Solanum lycopersicum Ferredoxin--NADP reductase, chloroplastic (LOC101261284)

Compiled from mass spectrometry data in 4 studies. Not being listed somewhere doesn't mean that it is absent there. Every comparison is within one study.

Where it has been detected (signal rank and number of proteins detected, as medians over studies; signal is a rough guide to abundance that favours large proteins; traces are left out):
leaf  rank 23 of 2100 (1 study)
stamen  rank 300 of 2100 (1 study)

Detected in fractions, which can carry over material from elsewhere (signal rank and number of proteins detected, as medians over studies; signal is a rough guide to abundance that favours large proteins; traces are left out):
phloem exudate  rank 120 of 1900 (1 study)
leaf, apoplast  rank 130 of 520 (1 study)